**Homo sapiens LGALS4, Galectin-4**

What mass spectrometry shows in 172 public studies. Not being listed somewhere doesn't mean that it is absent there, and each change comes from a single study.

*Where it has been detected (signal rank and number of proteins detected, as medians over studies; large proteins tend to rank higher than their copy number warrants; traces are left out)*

- colon goblet cells	rank 10 of 6800 (1 study)
- rectal cancer	rank 8 of 4000 (1 study)
- intestinal organoid monolayers (Homo sapiens with microbial community)	rank 13 of 6300 (1 study)
- transplanted colon organoids	rank 16 of 4700 (1 study)
- patient-derived tumoroids	rank 22 of 6600 (1 study)
- jejunal enterocytes	rank 26 of 6200 (1 study)
- colorectal adenoma	rank 26 of 5200 (2 studies, 23 to 29)
- SW1463 cells	rank 38 of 8600 (1 study)
- jejunal mucosa	rank 44 of 6400 (1 study)
- colon organoids	rank 32 of 3300 (3 studies, 18 to 38)
- ascending colon	rank 28 of 2300 (1 study)
- colon	rank 37 of 3500 (10 studies, middle half 27 to 150)
- LS180 cells	rank 70 of 11000 (1 study)
- proximal colon	rank 27 of 1600 (1 study)
- terminal ileum	rank 29 of 1500 (1 study)
- colon mucosa	rank 48 of 3700 (4 studies, 36 to 54)
- OE19 cells	rank 46 of 3200 (1 study)
- HT-29 cells	rank 79 of 6800 (5 studies, 22 to 2100)
- distal colon	rank 41 of 1600 (1 study)
- intestine	rank 52 of 2400 (2 studies, 51 to 53)
- colorectal cancer organoids	rank 74 of 4600 (4 studies, 26 to 240)
- feces	rank 27 of 610 (1 study)
- pancreatic ductal adenocarcinoma xenograft (Homo sapiens with Mus musculus)	rank 64 of 2800 (1 study)
- ileal surface epithelium	rank 40 of 1100 (1 study)
- NUGC cells	rank 63 of 2200 (1 study)
- municipal wastewater influent (microbial community with Homo sapiens)	rank 130 of 9000 (1 study)
- jejunal enteroids	rank 120 of 6700 (1 study)
- enteroids	rank 110 of 6300 (1 study)
- colorectal tumor	rank 95 of 4000 (5 studies, 46 to 400)
- NUGC-4 cells	rank 77 of 2300 (1 study)
- LS1034 cells	rank 140 of 7900 (1 study)
- GP2d cells	rank 130 of 6200 (1 study)
- ileum	rank 100 of 3500 (1 study)
- intestinal epithelial cell monolayers	rank 130 of 5500 (1 study)
- duodenum	rank 66 of 1300 (2 studies, 50 to 81)
- liver metastasis	rank 180 of 7000 (1 study)
- pancreatic tumor epithelium	rank 120 of 3200 (1 study)
- hepatocyte spheroids	rank 130 of 3200 (3 studies, 120 to 230)
- stool	rank 47 of 370 (1 study)
- liver microtissues	rank 96 of 1300 (1 study)
- gastric tumor tissue	rank 100 of 1500 (1 study)
- MKN cells	rank 130 of 2200 (1 study)
- AsPC-1 cells	rank 180 of 4000 (3 studies, 160 to 510)
- LS174T cells	rank 210 of 4700 (2 studies, 60 to 360)
- bile	rank 150 of 2000 (2 studies, 120 to 170)
- stool microbiome (microbial community with Homo sapiens)	rank 88 of 720 (1 study)
- Huh1 cells	rank 260 of 5900 (2 studies, 230 to 280)
- prostate tumor orthograft (Homo sapiens with Mus musculus)	rank 200 of 3000 (1 study)
- bile duct	rank 200 of 2800 (2 studies, 120 to 270)
- MKN45 cells	rank 180 of 2400 (1 study)
- Calu-3 cells (Homo sapiens with Severe acute respiratory syndrome coronavirus 2)	rank 330 of 7400 (4 studies, 130 to 1100)
- gastric cancer cell lines	rank 360 of 7500 (1 study)
- KM12SM cells	rank 340 of 6700 (1 study)
- pancreatic tumor	rank 310 of 5100 (4 studies, 240 to 790)
- pancreatic duct-like organoids	rank 290 of 4200 (1 study)
- metastatic pancreatic ductal adenocarcinoma tumor	rank 380 of 7000 (1 study)
- feces (microbial community with Homo sapiens)	rank 75 of 260 (3 studies, 47 to 100)
- choroid plexus organoids	rank 380 of 6300 (1 study)
- small intestine epithelium	rank 160 of 890 (1 study)
- HPAF-II cells	rank 290 of 2700 (3 studies, 200 to 2100)
- Calu-3 cells	rank 490 of 7400 (2 studies, 120 to 860)
- appendix	rank 260 of 2000 (1 study)
- liver spheroids	rank 380 of 3700 (2 studies, 360 to 400)
- intestinal organoids	rank 220 of 1200 (2 studies, 190 to 250)
- exocrine pancreas parenchyma	rank 420 of 2500 (1 study)
- esophagus	rank 680 of 5800 (3 studies, 240 to 1000)
- liver	rank 630 of 4700 (21 studies, middle half 300 to 740)
- primary hepatocytes	rank 690 of 4900 (3 studies, 210 to 2000)
- KM12C cells	rank 850 of 6800 (1 study)
- pancreatic islets	rank 720 of 4700 (3 studies, 280 to 1700)
- pancreatic stroma	rank 490 of 2000 (1 study)
- hepatocytes	rank 660 of 3500 (7 studies, 270 to 1600)
- pancreas	rank 740 of 3600 (6 studies, 53 to 930)
- exocrine pancreas	rank 1000 of 5800 (2 studies, 890 to 1200)
- KM12 cells	rank 1200 of 5500 (2 studies, 570 to 1800)
- KM12L4a cells	rank 1300 of 5600 (1 study)
- colon submucosa/wall	rank 1000 of 3000 (1 study)
- 3D intestinal model (Homo sapiens with Entamoeba histolytica)	rank 700 of 1200 (1 study)
- 3D intestinal model	rank 670 of 1100 (1 study)
- pancreatic cancer cell lines	rank 1200 of 3500 (1 study)
- NCM460 cells	rank 770 of 1300 (1 study)
- Caco-2 cells	rank 1800 of 7100 (2 studies, 1700 to 1900)
- amniotic fluid	rank 900 of 1700 (2 studies, 570 to 1200)
- Caco-2 cells (Homo sapiens with Severe acute respiratory syndrome coronavirus 2)	rank 1800 of 6300 (2 studies)
- pancreatic tumor stroma	rank 1200 of 1900 (1 study)
- urinary bladder	rank 1800 of 4600 (1 study)
- SK-MEL-28 cells	rank 3200 of 11000 (1 study)
- pancreatic neuroendocrine neoplasm	rank 2600 of 7000 (1 study)
- HCCLM3 cells	rank 2500 of 5800 (1 study)
- H441 cells	rank 3900 of 7600 (1 study)
- kidney cortex	rank 3500 of 6200 (1 study)
- LNCaP AI cells	rank 4300 of 6700 (1 study)
- lung	rank 6100 of 9800 (2 studies, 5300 to 6900)

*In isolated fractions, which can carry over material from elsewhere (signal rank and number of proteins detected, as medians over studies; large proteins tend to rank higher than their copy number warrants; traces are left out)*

- LS1034 cells, culture medium	rank 96 of 5700 (1 study)
- MHCC97L cells, extracellular vesicles	rank 64 of 1500 (1 study)
- COLO 205 cells, extracellular vesicles	rank 96 of 2100 (1 study)
- HT-29 cells, culture medium	rank 120 of 2200 (1 study)
- colorectal cancer organoids, culture medium	rank 190 of 3700 (1 study)
- HT-29 cells, extracellular vesicles	rank 160 of 2300 (1 study)
- LoVo cells, culture medium	rank 170 of 2100 (1 study)
- MHCCLM3 cells, extracellular vesicles	rank 170 of 1500 (1 study)
- COLO 205 cells, culture medium	rank 210 of 2200 (1 study)
- amniotic fluid, extracellular vesicles	rank 280 of 3400 (3 studies, 120 to 480)
- AsPC-1 cells, culture medium	rank 190 of 1300 (1 study)
- KM12L4a cells, culture medium	rank 360 of 2700 (1 study)
- gastric mucus, mucus	rank 250 of 970 (1 study)
- LoVo cells, extracellular vesicles	rank 370 of 2000 (1 study)
- appendix, lysosome-enriched fraction	rank 400 of 2100 (1 study)
- liver, low-speed pellet	rank 520 of 3600 (1 study)
- liver, RIPA-soluble fraction	rank 470 of 2200 (1 study)
- liver, microsomes	rank 650 of 3800 (1 study)
- pancreatic cancer cell lines, cell surface	rank 760 of 3600 (1 study)

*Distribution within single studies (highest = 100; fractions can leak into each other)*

- stomach cancer cell lines 100, large intestine cancer cell lines 63, pleura cancer cell lines 5, pancreas cancer cell lines 4, down to autonomic ganglia cancer cell lines 2
- HT-29 cells 100, induced pluripotent stem cells 5, RKO cells 4
- NUGC cells 100, MKN cells 43, HFE cells 1
- HuH-1 cells 100, SNU-182 cells 1, PH5CH hepatocytes 1, HLE cells 1, down to HepG2 cells 1
- AsPC-1 cells 100, PANC-1 cells 1
- HuH-1 cells 100, SNU-182 cells 1, PH5CH cells 1, PH5CM-LTb1 cells 1, down to HepG2 cells 1
- gastric tumor tissue 100, gastric tumor stroma 14, gastric tumor tissue immune cells 6
- fractions of DiFi cells: extracellular vesicles 100, heavy extracellular vesicles 21

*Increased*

- human Calu-3 cells | SARS-CoV-2 infection (24 h) vs mock | 2.2-fold (n=3)
- differentiated epithelial cells of human colon organoids grown in vitro vs stem cells of human colon organoids grown in vitro | differentiated cells vs stem cells | 2.1-fold (n=3)
- goblet cells of human colon organoids grown in vitro vs stem cells of human colon organoids grown in vitro | goblet cells vs stem cells | 1.6-fold (n=3)
- human colorectal cancer patient-derived organoid cells | IKKα knockout vs wild type | 2-fold (n=3)
- esophageal biopsies from humans | Barrett's esophagus vs normal esophagus | 2.5-fold (n=5)
- microdissected parenchymal regions of pancreas from pancreatic ductal adenocarcinoma patients | neoplastic parenchyma vs histologically healthy acinar parenchyma | 8.9-fold (n=9)
- 3D spheroids of primary human hepatocytes | two weeks vs one week in culture, untreated | 1.7-fold (n=3)
- human jejunal enteroids derived from adult stem cells | basal-out suspension culture vs Matrigel culture, both in differentiation medium for 6 days | 3.4-fold (n=4)
- human jejunal enteroids derived from adult stem cells | apical-out suspension culture vs Matrigel culture, both in differentiation medium for 6 days | 3.1-fold (n=4)
- RIPA-soluble protein fraction of human liver tissue | severe alcohol-related hepatitis vs healthy liver | 2.5-fold (n=11)
- RIPA-soluble protein fraction of human liver tissue | alcohol-related cirrhosis vs healthy liver | 3.5-fold (n=11)
- RIPA-insoluble protein fraction of human liver tissue | severe alcohol-related hepatitis vs healthy liver | 4.1-fold (n=11)
- human PANC-1 pancreatic cancer cells | RMC-7977 (168 h) vs DMSO | 13-fold (n=3)
- formalin-fixed paraffin-embedded pancreas tissue from people | pancreatic ductal adenocarcinoma vs normal | 3.7-fold (n=9)
- urothelial bladder cancer tissue from patients | stage T2-T3 grade 3 vs stage Ta grade 1 tumours | 7.1-fold (n=6)

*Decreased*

- human 22Rv1 prostate cancer cells expressing CRISPRi | PTGES3 CRISPRi knockdown vs control sgRNA | 1.6-fold (n=3)
- human A549 lung carcinoma cells | cisplatin vs dimethylformamide vehicle | 2.1-fold (n=5)
- extracellular vesicles isolated from human amniotic fluid | term vs second trimester gestation | 22-fold (n=6)
- ascending colon biopsies from pediatric patients | Crohn's disease affected area vs control | 2.6-fold (n=32)
- ascending colon biopsies from pediatric patients | ulcerative colitis affected area vs control | 3.2-fold (n=30)
- ascending colon biopsies from pediatric patients | Crohn's disease affected area vs non-affected area | 1.5-fold (n=32)
- ascending colon biopsies from pediatric patients | ulcerative colitis affected area vs non-affected area | 2.7-fold (n=9)
- human Calu-3 lung adenocarcinoma cells | ancestral SARS-CoV-2 (7 days) vs UV-inactivated ancestral virus | 1.3-fold (n=3)
- human Calu-3 lung adenocarcinoma cells | alpha variant SARS-CoV-2 (7 days) vs not infected | 1.4-fold (n=3)
- extracellular vesicles isolated from the interstitium of human colon tissue | colon tumour vs non-tumour mucosa | 3.2-fold (n=10)
- formalin-fixed paraffin-embedded tissue from colorectal cancer patients | primary colorectal cancer tumour vs normal colon tissue | 2.9-fold (n=16)
- colon tissue of patients with metastatic colorectal cancer | primary colorectal carcinoma vs normal adjacent mucosa | 4.5-fold (n=4)
- colon tissue from colorectal cancer patients | colorectal cancer tumor vs adjacent normal tissue | 2.3-fold (n=45)
- colorectal carcinoma tissue vs colorectal adenoma tissue | colorectal cancer vs adenoma | 2.3-fold (n=30)
- early-stage non-small cell lung cancer tumours | squamous cell carcinoma vs adenocarcinoma | 1.5-fold (n=32)
- formalin-fixed paraffin-embedded pancreas tissue from people | acinar cell carcinoma vs normal | 2.3-fold (n=9)

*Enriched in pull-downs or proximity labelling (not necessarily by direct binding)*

- anti-FLAG pull-downs from human LS174T colon epithelial cells | IRE1β-FLAG pull-down vs control without transgene | 3.7-fold (n=3)

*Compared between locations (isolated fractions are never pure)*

- FACS-sorted cells from human cerebral organoids carrying a DCX-YFP reporter | DCX-YFP positive vs negative cells, time point 3 | quantified only in DCX- tp3 (n=3)
- conditioned medium of human DiFi colorectal cancer cells grown in a 3D hollow-fiber bioreactor | non-vesicular fraction vs small EVs | quantified only in Small EVs (n=4)
- Homo sapiens | tumor cell regions vs cancer-associated fibroblast regions | 7.3-fold higher (n=3)
- Homo sapiens | hepatic stellate cells vs hepatocytes | 5.5-fold lower (n=3)
- Homo sapiens | HT-29 cells vs iPSCs | 21-fold higher (n=3)
- Homo sapiens | liver sinusoidal endothelial cells vs hepatocytes | quantified only in Hepatocytes (n=3)
- Homo sapiens | ductal organoids vs exocrine tissue | 5.2-fold higher (n=2)
- Homo sapiens | stroma vs tumor epithelium | 15-fold lower (n=15)